Title: Anionic metabolites in liver of adult male rats on a Western-style diet after neonatal vehicle treatment (HILIC negative mode)

Male Sprague Dawley rats were dosed orally with the sesame-oil vehicle on postnatal days 1, 3 and 5, as controls for neonatal bisphenol A exposure. They were then fed a Western-style diet high in fat, fructose and cholesterol from day 180 to day 240. Livers were collected after an overnight fast, and sugar phosphates, organic acids and nucleotides were measured by targeted HILIC tandem mass spectrometry in negative ion mode.

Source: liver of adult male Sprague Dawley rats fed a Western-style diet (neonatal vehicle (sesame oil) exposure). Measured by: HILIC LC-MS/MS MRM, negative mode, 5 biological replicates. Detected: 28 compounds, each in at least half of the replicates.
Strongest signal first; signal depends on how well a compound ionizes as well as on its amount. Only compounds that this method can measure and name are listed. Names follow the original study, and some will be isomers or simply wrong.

1. Inosine
2. Glycerol 3-phosphate
3. Malic acid
4. Lactic acid
5. Glutathione disulfide
6. Taurine
7. UDP-glucose
8. Maltotetraose
9. Maltose
10. Uric acid
11. Sedoheptulose 1,7-bisphosphate
12. dGDP
13. ADP
14. UDP-N-acetylglucosamine
15. Malonic acid
16. 2-Oxoglutaric acid
17. NAD+
18. Hexose phosphate
19. Succinic acid
20. Fructose 6-phosphate
21. UDP-glucuronic acid
22. Glucose 6-phosphate
23. Phosphoenolpyruvic acid
24. Allantoin
25. 6-Phosphogluconic acid
26. Glucuronic acid
27. S-Ribosylhomocysteine
28. Octanoic acid

Glycerol 3-phosphate, malate and lactate stand out among central carbon metabolites. UDP-glucose, maltose and maltotetraose point to glycogen turnover in the fasted liver. Signals are targeted peak intensities, which depend on each compound's ionization, so ranks across metabolites are only approximate.